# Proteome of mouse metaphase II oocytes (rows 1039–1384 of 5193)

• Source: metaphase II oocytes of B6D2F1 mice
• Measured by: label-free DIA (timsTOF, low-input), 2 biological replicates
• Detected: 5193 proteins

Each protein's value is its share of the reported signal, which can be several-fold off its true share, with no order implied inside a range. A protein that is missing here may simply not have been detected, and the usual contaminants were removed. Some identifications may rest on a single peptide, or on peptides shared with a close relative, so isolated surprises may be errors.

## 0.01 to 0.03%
• Abcb7 Iron-sulfur clusters transporter ABCB7, mitochondrial [Q61102]
• Abcd3 ATP-binding cassette sub-family D member 3 [P55096]
• Abce1 ATP-binding cassette sub-family E member 1 [P61222]
• Abr Active breakpoint cluster region-related protein [Q5SSL4]
• Acaa1a 3-ketoacyl-CoA thiolase A, peroxisomal [Q921H8]
• Acbd3 Golgi resident protein GCP60 [Q8BMP6]
• Acly ATP-citrate synthase [Q91V92]
• Actn3 Alpha-actinin-3 [O88990]
• Actr1a Alpha-centractin [P61164]
• Acyp1 Acylphosphatase-1 [P56376]
• Afdn Afadin [Q9QZQ1]
• Ahcyl2 Putative adenosylhomocysteinase 3 [Q68FL4]
• Akirin2 Akirin-2 [B1AXD8]
• Aldh16a1 Aldehyde dehydrogenase family 16 member A1 [Q571I9]
• Ankfy1 Rabankyrin-5 [Q810B6]
• Ap1g1 AP-1 complex subunit gamma-1 [P22892]
• Ap2a1 AP-2 complex subunit alpha-1 [P17426]
• Ap2s1 AP-2 complex subunit sigma [P62743]
• Apoe Apolipoprotein E [P08226]
• Apool MICOS complex subunit Mic27 [Q78IK4]
• Arhgap1 Rho GTPase-activating protein 1 [Q5FWK3]
• Arhgap12 Rho GTPase-activating protein 12 [Q8C0D4]
• Arl6ip1 ADP-ribosylation factor-like protein 6-interacting protein 1 [Q9JKW0]
• Arl8a ADP-ribosylation factor-like protein 8A [Q8VEH3]
• Armc10 Armadillo repeat-containing protein 10 [Q9D0L7]
• Arpp19 cAMP-regulated phosphoprotein 19 [P56212]
• Asf1b Histone chaperone ASF1B [Q9DAP7]
• Atad3a ATPase family AAA domain-containing protein 3A [Q925I1]
• Atic Bifunctional purine biosynthesis protein ATIC [Q9CWJ9]
• Atp2c1 Calcium-transporting ATPase type 2C member 1 [Q80XR2]
• Atp5mj ATP synthase F(0) complex subunit j, mitochondrial [P56379]
• Atp6v1c1 V-type proton ATPase subunit C 1 [Q9Z1G3]
• Atp6v1d V-type proton ATPase subunit D [P57746]
• Atp6v1g1 V-type proton ATPase subunit G 1 [Q9CR51]
• Baiap2l1 BAR/IMD domain-containing adapter protein 2-like 1 [Q9DBJ3]
• Bin2 Bridging integrator 2 [D3Z6Q9]
• Blvra Biliverdin reductase A [Q9CY64]
• Blvrb Flavin reductase (NADPH) [Q923D2]
• Bmp15 Bone morphogenetic protein 15 [Q9Z0L4]
• Cab39l Calcium-binding protein 39-like [Q9DB16]
• Cacfd1 Calcium channel flower homolog [Q8BG21]
• Calu Calumenin [O35887]
• Capn1 Calpain-1 catalytic subunit [O35350]
• Capn7 Calpain-7 [Q9R1S8]
• Ccno Cyclin-O [P0C242]
• Cd164l2 CD164 sialomucin-like 2 protein [Q9D6W7]
• Cd2ap CD2-associated protein [Q9JLQ0]
• Cdc34 Ubiquitin-conjugating enzyme E2 R1 [Q8CFI2]
• Cdipt CDP-diacylglycerol--inositol 3-phosphatidyltransferase [Q8VDP6]
• Cdo1 Cysteine dioxygenase type 1 [P60334]
• Cdt1 DNA replication factor Cdt1 [Q8R4E9]
• Cecr2 Chromatin remodeling regulator CECR2 [E9Q2Z1]
• Cgnl1 Cingulin-like protein 1 [Q6AW69]
• Chchd6 MICOS complex subunit Mic25 [Q91VN4]
• Chd1l Chromodomain-helicase-DNA-binding protein 1-like [Q9CXF7]
• Chmp1b1 Charged multivesicular body protein 1B1 [Q99LU0]
• Chmp2a Charged multivesicular body protein 2a [Q9DB34]
• Chmp2b Charged multivesicular body protein 2b [Q8BJF9]
• Chordc1 Cysteine and histidine-rich domain-containing protein 1 [Q9D1P4]
• Ciao1 Probable cytosolic iron-sulfur protein assembly protein CIAO1 [Q99KN2]
• Cip2a Protein CIP2A [Q8BWY9]
• Cir1 Corepressor interacting with RBPJ 1 [Q9DA19]
• Ckap5 Cytoskeleton-associated protein 5 [A2AGT5]
• Clptm1 Putative lipid scramblase CLPTM1 [Q8VBZ3]
• Cltb Clathrin light chain B [Q6IRU5]
• Cnot2 CCR4-NOT transcription complex subunit 2 [Q8C5L3]
• Cnot3 CCR4-NOT transcription complex subunit 3 [Q8K0V4]
• Cnot9 CCR4-NOT transcription complex subunit 9 [Q9JKY0]
• Cops8 COP9 signalosome complex subunit 8 [Q8VBV7]
• Cpne3 Copine-3 [Q8BT60]
• Crkl Crk-like protein [P47941]
• Csnk1a1 Casein kinase I isoform alpha [Q8BK63]
• Cutc Copper homeostasis protein cutC homolog [Q9D8X1]
• Cwc25 Pre-mRNA-splicing factor CWC25 homolog [Q9DBF7]
• Cyfip1 Cytoplasmic FMR1-interacting protein 1 [Q7TMB8]
• Cyth2 Cytohesin-2 [P63034]
• Czib CXXC motif containing zinc binding protein [Q8BHG2]
• Dclk2 Serine/threonine-protein kinase DCLK2 [Q6PGN3]
• Ddi2 Protein DDI1 homolog 2 [A2ADY9]
• Ddt D-dopachrome decarboxylase [O35215]
• Decr1 2,4-dienoyl-CoA reductase [(3E)-enoyl-CoA-producing], mitochondrial [Q9CQ62]
• Dnmt3a DNA (cytosine-5)-methyltransferase 3A [O88508]
• Dop1b Protein DOP1B [Q3UHQ6]
• Dpm1 Dolichol-phosphate mannosyltransferase subunit 1 [O70152]
• Drg2 Developmentally-regulated GTP-binding protein 2 [Q9QXB9]
• Dynll1 Dynein light chain 1, cytoplasmic [P63168]
• Eed Polycomb protein EED [Q921E6]
• Eif2a Eukaryotic translation initiation factor 2A [Q8BJW6]
• Eif2b4 Translation initiation factor eIF2B subunit delta [Q61749]
• Eif2s2 Eukaryotic translation initiation factor 2 subunit 2 [Q99L45]
• Eif3b Eukaryotic translation initiation factor 3 subunit B [Q8JZQ9]
• Eif3l Eukaryotic translation initiation factor 3 subunit L [Q8QZY1]
• Eif4a3 Eukaryotic initiation factor 4A-III [Q91VC3]
• Eif4e Eukaryotic translation initiation factor 4E [P63073]
• Elac2 Zinc phosphodiesterase ELAC protein 2 [Q80Y81]
• Elmod2 ELMO domain-containing protein 2 [Q8BGF6]
• Entpd1 Ectonucleoside triphosphate diphosphohydrolase 1 [P55772]
• Eps8 Epidermal growth factor receptor kinase substrate 8 [Q08509]
• Erg28 Ergosterol biosynthetic protein 28 homolog [Q9ERY9]
• Ergic3 Endoplasmic reticulum-Golgi intermediate compartment protein 3 [Q9CQE7]
• Ero1b ERO1-like protein beta [Q8R2E9]
• Esyt1 Extended synaptotagmin-1 [Q3U7R1]
• Etfb Electron transfer flavoprotein subunit beta [Q9DCW4]
• Exoc1 Exocyst complex component 1 [Q8R3S6]
• Fermt2 Fermitin family homolog 2 [Q8CIB5]
• Fhl1 Four and a half LIM domains protein 1 [P97447]
• Fip1l1 Pre-mRNA 3'-end-processing factor FIP1 [Q9D824]
• Fntb Protein farnesyltransferase subunit beta [Q8K2I1]
• Focad Focadhesin [A2AKG8]
• Fpgs Folylpolyglutamate synthase, mitochondrial [P48760]
• Fubp1 Far upstream element-binding protein 1 [Q91WJ8]
• Fut11 GDP-fucose protein O-fucosyltransferase 4 [Q8BHC9]
• G3bp2 Ras GTPase-activating protein-binding protein 2 [P97379]
• Galk1 Galactokinase [Q9R0N0]
• Gatd3 Glutamine amidotransferase-like class 1 domain-containing protein 3, mitochondrial [Q9D172]
• Gcat 2-amino-3-ketobutyrate coenzyme A ligase, mitochondrial [O88986]
• Gclm Glutamate--cysteine ligase regulatory subunit [O09172]
• Gfer FAD-linked sulfhydryl oxidase ALR [P56213]
• Gfm1 Elongation factor G, mitochondrial [Q8K0D5]
• Glod4 Glyoxalase domain-containing protein 4 [Q9CPV4]
• Glud1 Glutamate dehydrogenase 1, mitochondrial [P26443]
• Gnai3 Guanine nucleotide-binding protein G(i) subunit alpha-3 [Q9DC51]
• Gnl2 Nucleolar GTP-binding protein 2 [Q99LH1]
• Golga5 Golgin subfamily A member 5 [Q9QYE6]
• Gpcpd1 Glycerophosphocholine phosphodiesterase GPCPD1 [Q8C0L9]
• Gpx4 Phospholipid hydroperoxide glutathione peroxidase GPX4 [O70325]
• Gspt1 Eukaryotic peptide chain release factor GTP-binding subunit ERF3A [Q8R050]
• Gspt2 Eukaryotic peptide chain release factor GTP-binding subunit ERF3B [Q149F3]
• Gsto1 Glutathione S-transferase omega-1 [O09131]
• Gtf2a2 Transcription initiation factor IIA subunit 2 [Q80ZM7]
• H1.8 Histone H1.8 [Q8VIK3]
• Hdhd5 Haloacid dehalogenase-like hydrolase domain-containing 5 [Q91WM2]
• Hip1r Huntingtin-interacting protein 1-related protein [Q9JKY5]
• Hmga2 High mobility group protein HMGI-C [P52927]
• Hnrnpa1 Heterogeneous nuclear ribonucleoprotein A1 [P49312]
• Hnrnpf Heterogeneous nuclear ribonucleoprotein F [Q9Z2X1]
• Hnrnpu Heterogeneous nuclear ribonucleoprotein U [Q8VEK3]
• Hnrnpul2 Heterogeneous nuclear ribonucleoprotein U-like protein 2 [Q00PI9]
• Hook1 Protein Hook homolog 1 [Q8BIL5]
• Hpf1 Histone PARylation factor 1 [Q8CFE2]
• Hsd17b12 Very-long-chain 3-oxoacyl-CoA reductase [O70503]
• Hsd17b8 (3R)-3-hydroxyacyl-CoA dehydrogenase [P50171]
• Hspbp1 Hsp70-binding protein 1 [Q99P31]
• Htra1 Serine protease HTRA1 [Q9R118]
• Htra2 Serine protease HTRA2, mitochondrial [Q9JIY5]
• Icmt Protein-S-isoprenylcysteine O-methyltransferase [Q9EQK7]
• Ifitm3 Interferon-induced transmembrane protein 3 [Q9CQW9]
• Il1rap Interleukin-1 receptor accessory protein [Q61730]
• Impdh1 Inosine-5'-monophosphate dehydrogenase 1 [P50096]
• Ipo9 Importin-9 [Q91YE6]
• Iqgap1 Ras GTPase-activating-like protein IQGAP1 [Q9JKF1]
• Ireb2 Iron-responsive element-binding protein 2 [Q811J3]
• Kdm1b Lysine-specific histone demethylase 1B [Q8CIG3]
• Khsrp Far upstream element-binding protein 2 [Q3U0V1]
• Kif20a Kinesin-like protein KIF20A [P97329]
• Kif23 Kinesin-like protein KIF23 [E9Q5G3]
• Kif2c Kinesin-like protein KIF2C [Q922S8]
• Kif9 Kinesin-like protein KIF9 [Q9WV04]
• Kpna7 Importin subunit alpha-8 [C0LLJ0]
• Lactb Serine beta-lactamase-like protein LACTB, mitochondrial [Q9EP89]
• Lamtor2 Ragulator complex protein LAMTOR2 [Q9JHS3]
• Lamtor4 Ragulator complex protein LAMTOR4 [Q8CF66]
• Laptm4b Lysosomal-associated transmembrane protein 4B [Q91XQ6]
• Lbr Delta(14)-sterol reductase LBR [Q3U9G9]
• Lig4 DNA ligase 4 [Q8BTF7]
• Lman2l VIP36-like protein [P59481]
• Lmnb1 Lamin-B1 [P14733]
• Lrpprc Leucine-rich PPR motif-containing protein, mitochondrial [Q6PB66]
• Lrrc57 Leucine-rich repeat-containing protein 57 [Q9D1G5]
• Map2k2 Dual specificity mitogen-activated protein kinase kinase 2 [Q63932]
• Map2k4 Dual specificity mitogen-activated protein kinase kinase 4 [P47809]
• Mastl Serine/threonine-protein kinase greatwall [Q8C0P0]
• Mcm3 DNA replication licensing factor MCM3 [P25206]
• Micu1 Calcium uptake protein 1, mitochondrial [Q8VCX5]
• Mindy3 Ubiquitin carboxyl-terminal hydrolase MINDY-3 [Q9CV28]
• Mphosph8 M-phase phosphoprotein 8 [Q3TYA6]
• Msn Moesin [P26041]
• Mtap S-methyl-5'-thioadenosine phosphorylase [Q9CQ65]
• Mtarc2 Mitochondrial amidoxime reducing component 2 [Q922Q1]
• Mtch1 Mitochondrial carrier homolog 1 [Q791T5]
• Mthfd2 Bifunctional methylenetetrahydrofolate dehydrogenase/cyclohydrolase, mitochondrial [P18155]
• Mtmr9 Myotubularin-related protein 9 [Q9Z2D0]
• Myo10 Unconventional myosin-X [F8VQB6]
• Myo18a Unconventional myosin-XVIIIa [Q9JMH9]
• Naa16 N-alpha-acetyltransferase 16, NatA auxiliary subunit [Q9DBB4]
• Naa35 N-alpha-acetyltransferase 35, NatC auxiliary subunit [Q6PHQ8]
• Nckap1 Nck-associated protein 1 [P28660]
• Ndufa10 NADH dehydrogenase [ubiquinone] 1 alpha subcomplex subunit 10, mitochondrial [Q99LC3]
• Ndufa2 NADH dehydrogenase [ubiquinone] 1 alpha subcomplex subunit 2 [Q9CQ75]
• Ndufa6 NADH dehydrogenase [ubiquinone] 1 alpha subcomplex subunit 6 [Q9CQZ5]
• Ndufa7 NADH dehydrogenase [ubiquinone] 1 alpha subcomplex subunit 7 [Q9Z1P6]
• Ndufa9 NADH dehydrogenase [ubiquinone] 1 alpha subcomplex subunit 9, mitochondrial [Q9DC69]
• Ndufb5 NADH dehydrogenase [ubiquinone] 1 beta subcomplex subunit 5, mitochondrial [Q9CQH3]
• Ndufs2 NADH dehydrogenase [ubiquinone] iron-sulfur protein 2, mitochondrial [Q91WD5]
• Ndufs3 NADH dehydrogenase [ubiquinone] iron-sulfur protein 3, mitochondrial [Q9DCT2]
• Ndufv1 NADH dehydrogenase [ubiquinone] flavoprotein 1, mitochondrial [Q91YT0]
• Ndufv2 NADH dehydrogenase [ubiquinone] flavoprotein 2, mitochondrial [Q9D6J6]
• Necap2 Adaptin ear-binding coat-associated protein 2 [Q9D1J1]
• Nf2 Merlin [P46662]
• Nopchap1 NOP protein chaperone 1 [Q9CX66]
• Npc1 NPC intracellular cholesterol transporter 1 [O35604]
• Nptn Neuroplastin [P97300]
• Nt5c3b 7-methylguanosine phosphate-specific 5'-nucleotidase [Q3UFY7]
• Nup107 Nuclear pore complex protein Nup107 [Q8BH74]
• Nup35 Nucleoporin NUP35 [Q8R4R6]
• Oat Ornithine aminotransferase, mitochondrial [P29758]
• Ociad1 OCIA domain-containing protein 1 [Q9CRD0]
• Ogt UDP-N-acetylglucosamine--peptide N-acetylglucosaminyltransferase 110 kDa subunit [Q8CGY8]
• Orc5 Origin recognition complex subunit 5 [Q9WUV0]
• Os9 Protein OS-9 [Q8K2C7]
• Otud6b Deubiquitinase OTUD6B [Q8K2H2]
• Pafah1b2 Platelet-activating factor acetylhydrolase IB subunit alpha2 [Q61206]
• Paics Bifunctional phosphoribosylaminoimidazole carboxylase/phosphoribosylaminoimidazole succinocarboxamide synthetase [Q9DCL9]
• Paip1 Polyadenylate-binding protein-interacting protein 1 [Q8VE62]
• Paip2b Polyadenylate-binding protein-interacting protein 2B [Q91W45]
• Pan2 PAN2-PAN3 deadenylation complex catalytic subunit Pan2 [Q8BGF7]
• Pcca Propionyl-CoA carboxylase alpha chain, mitochondrial [Q91ZA3]
• Pdhx Pyruvate dehydrogenase protein X component, mitochondrial [Q8BKZ9]
• Pdia5 Protein disulfide-isomerase A5 [Q921X9]
• Pdk3 [Pyruvate dehydrogenase (acetyl-transferring)] kinase isozyme 3, mitochondrial [Q922H2]
• Pdlim1 PDZ and LIM domain protein 1 [O70400]
• Pex11b Peroxisomal membrane protein 11B [Q9Z210]
• Pfdn6 Prefoldin subunit 6 [Q03958]
• Pik3c3 Phosphatidylinositol 3-kinase catalytic subunit type 3 [Q6PF93]
• Pld3 5'-3' exonuclease PLD3 [O35405]
• Plk1 Serine/threonine-protein kinase PLK1 [Q07832]
• Ppid Peptidyl-prolyl cis-trans isomerase D [Q9CR16]
• Ppip5k2 Inositol hexakisphosphate and diphosphoinositol-pentakisphosphate kinase 2 [Q6ZQB6]
• Ppme1 Protein phosphatase methylesterase 1 [Q8BVQ5]
• Ppp1cb Serine/threonine-protein phosphatase PP1-beta catalytic subunit [P62141]
• Ppp1r16b Protein phosphatase 1 regulatory inhibitor subunit 16B [Q8VHQ3]
• Prkaa1 5'-AMP-activated protein kinase catalytic subunit alpha-1 [Q5EG47]
• Prpf19 Pre-mRNA-processing factor 19 [Q99KP6]
• Prxl2a Peroxiredoxin-like 2A [Q9CYH2]
• Psma5 Proteasome subunit alpha type-5 [Q9Z2U1]
• Psmb7 Proteasome subunit beta type-7 [P70195]
• Psmc3 26S proteasome regulatory subunit 6A [O88685]
• Psmc6 26S proteasome regulatory subunit 10B [P62334]
• Psmd14 26S proteasome non-ATPase regulatory subunit 14 [O35593]
• Psmd4 26S proteasome non-ATPase regulatory subunit 4 [O35226]
• Psmd7 26S proteasome non-ATPase regulatory subunit 7 [P26516]
• Psme3 Proteasome activator complex subunit 3 [P61290]
• Psme3ip1 PSME3-interacting protein [Q91WE2]
• Psme4 Proteasome activator complex subunit 4 [Q5SSW2]
• Pter N-acetyltaurine hydrolase [Q60866]
• Ptma Prothymosin alpha [P26350]
• Ptpa Serine/threonine-protein phosphatase 2A activator [P58389]
• Rab22a Ras-related protein Rab-22A [P35285]
• Rab4a Ras-related protein Rab-4A [P56371]
• Rabif Guanine nucleotide exchange factor MSS4 [Q91X96]
• Racgap1 Rac GTPase-activating protein 1 [Q9WVM1]
• Rap1gds1 Rap1 GTPase-GDP dissociation stimulator 1 [E9Q912]
• Rdh11 Retinol dehydrogenase 11 [Q9QYF1]
• Reep2 Receptor expression-enhancing protein 2 [Q8VCD6]
• Relch RAB11-binding protein RELCH [Q148V7]
• Rmdn1 Regulator of microtubule dynamics protein 1 [Q9DCV4]
• Rnf185 E3 ubiquitin-protein ligase RNF185 [Q91YT2]
• Romo1 Reactive oxygen species modulator 1 [P60603]
• Rpl23 Large ribosomal subunit protein uL14 [P62830]
• Rpl38 Large ribosomal subunit protein eL38 [Q9JJI8]
• Rpl39 Large ribosomal subunit protein eL39 [P62892]
• Rprd1a Regulation of nuclear pre-mRNA domain-containing protein 1A [Q8VDS4]
• Rps21 Small ribosomal subunit protein eS21 [Q9CQR2]
• Rtn3 Reticulon-3 [Q9ES97]
• Scamp4 Secretory carrier-associated membrane protein 4 [Q9JKV5]
• Scamp5 Secretory carrier-associated membrane protein 5 [Q9JKD3]
• Scfd2 Sec1 family domain-containing protein 2 [Q8BTY8]
• Sdha Succinate dehydrogenase [ubiquinone] flavoprotein subunit, mitochondrial [Q8K2B3]
• Sdhd Succinate dehydrogenase [ubiquinone] cytochrome b small subunit, mitochondrial [Q9CXV1]
• Sec22a Vesicle-trafficking protein SEC22a [Q8BH47]
• Sel1l Protein sel-1 homolog 1 [Q9Z2G6]
• Serinc5 Serine incorporator 5 [Q8BHJ6]
• Sf3b3 Splicing factor 3B subunit 3 [Q921M3]
• Sgf29 SAGA-associated factor 29 [Q9DA08]
• Sh3glb2 Endophilin-B2 [Q8R3V5]
• Sh3kbp1 SH3 domain-containing kinase-binding protein 1 [Q8R550]
• Shcbp1 SHC SH2 domain-binding protein 1 [Q9Z179]
• Shmt2 Serine hydroxymethyltransferase, mitochondrial [Q9CZN7]
• Siah2 E3 ubiquitin-protein ligase SIAH2 [Q06986]
• Slc23a2 Solute carrier family 23 member 2 [Q9EPR4]
• Slc44a2 Choline transporter-like protein 2 [Q8BY89]
• Slc45a3 Solute carrier family 45 member 3 [Q8K0H7]
• Snrpd2 Small nuclear ribonucleoprotein Sm D2 [P62317]
• Snrpe Small nuclear ribonucleoprotein E [P62305]
• Spag1 Sperm-associated antigen 1 [Q80ZX8]
• Spart Spartin [Q8R1X6]
• Spcs1 Signal peptidase complex subunit 1 [Q9D958]
• Specc1l Cytospin-A [Q2KN98]
• Srpk1 SRSF protein kinase 1 [O70551]
• Srsf1 Serine/arginine-rich splicing factor 1 [Q6PDM2]
• Stard3nl STARD3 N-terminal-like protein [Q9DCI3]
• Strap Serine-threonine kinase receptor-associated protein [Q9Z1Z2]
• Stt3a Dolichyl-diphosphooligosaccharide--protein glycosyltransferase subunit STT3A [P46978]
• Suclg1 Succinate--CoA ligase [ADP/GDP-forming] subunit alpha, mitochondrial [Q9WUM5]
• Syncrip Heterogeneous nuclear ribonucleoprotein Q [Q7TMK9]
• Syvn1 E3 ubiquitin-protein ligase synoviolin [Q9DBY1]
• Taf7 Transcription initiation factor TFIID subunit 7 [Q9R1C0]
• Tamm41 Phosphatidate cytidylyltransferase, mitochondrial [Q3TUH1]
• Tbc1d1 TBC1 domain family member 1 [Q60949]
• Tbc1d14 TBC1 domain family member 14 [Q8CGA2]
• Tet3 Methylcytosine dioxygenase TET3 [Q8BG87]
• Tfb1m Dimethyladenosine transferase 1, mitochondrial [Q8JZM0]
• Tfe3 Transcription factor E3 [Q64092]
• Thnsl1 Threonine synthase-like 1 [Q8BH55]
• Tigar Fructose-2,6-bisphosphatase TIGAR [Q8BZA9]
• Timm50 Mitochondrial import inner membrane translocase subunit TIM50 [Q9D880]
• Tm9sf4 Transmembrane 9 superfamily member 4 [Q8BH24]
• Tmem11 Transmembrane protein 11, mitochondrial [Q8BK08]
• Tmem135 Transmembrane protein 135 [Q9CYV5]
• Tollip Toll-interacting protein [Q9QZ06]
• Trappc13 Trafficking protein particle complex subunit 13 [Q3TIR1]
• Trim75 Tripartite motif-containing protein 75 [Q3UWZ0]
• Tsnax Translin-associated protein X [Q9QZE7]
• Ttc38 Tetratricopeptide repeat protein 38 [A3KMP2]
• Tuba1c Tubulin alpha-1C chain [P68373]
• Tusc2 Tumor suppressor candidate 2 [Q9WVF8]
• Twf1 Twinfilin-1 [Q91YR1]
• Tyms Thymidylate synthase [P07607]
• U2af1 Splicing factor U2AF 35 kDa subunit [Q9D883]
• Ubac2 Ubiquitin-associated domain-containing protein 2 [Q8R1K1]
• Ube2o (E3-independent) E2 ubiquitin-conjugating enzyme UBE2O [Q6ZPJ3]
• Ube2t Ubiquitin-conjugating enzyme E2 T [Q9CQ37]
• Ube2v2 Ubiquitin-conjugating enzyme E2 variant 2 [Q9D2M8]
• Ubl5 Ubiquitin-like protein 5 [Q9EPV8]
• Ubxn4 UBX domain-containing protein 4 [Q8VCH8]
• Uchl3 Ubiquitin carboxyl-terminal hydrolase isozyme L3 [Q9JKB1]
• Uchl5 Ubiquitin carboxyl-terminal hydrolase isozyme L5 [Q9WUP7]
• Ufd1 Ubiquitin recognition factor in ER-associated degradation protein 1 [P70362]
• Ugp2 UTP--glucose-1-phosphate uridylyltransferase [Q91ZJ5]
• Uqcrq Cytochrome b-c1 complex subunit 8 [Q9CQ69]
• Usp28 Ubiquitin carboxyl-terminal hydrolase 28 [Q5I043]
• Usp46 Ubiquitin carboxyl-terminal hydrolase 46 [P62069]
• Usp47 Ubiquitin carboxyl-terminal hydrolase 47 [Q8BY87]
• Vamp8 Vesicle-associated membrane protein 8 [O70404]
• Vcan Versican core protein [Q62059]
• Vcl Vinculin [Q64727]
• Vps33b Vacuolar protein sorting-associated protein 33B [P59016]
• Wasl Actin nucleation-promoting factor WASL [Q91YD9]
• Wee2 Wee1-like protein kinase 2 [Q66JT0]
• Wnk1 Serine/threonine-protein kinase WNK1 [P83741]
• Wtap Pre-mRNA-splicing regulator WTAP [Q9ER69]
• Zc3h6 Zinc finger CCCH domain-containing protein 6 [Q8BYK8]
• Zcchc8 Zinc finger CCHC domain-containing protein 8 [Q9CYA6]
• Zfpl1 Zinc finger protein-like 1 [Q9DB43]
• Zswim3 Zinc finger SWIM domain-containing protein 3 [Q8CFL8]
• Zw10 Centromere/kinetochore protein zw10 homolog [O54692]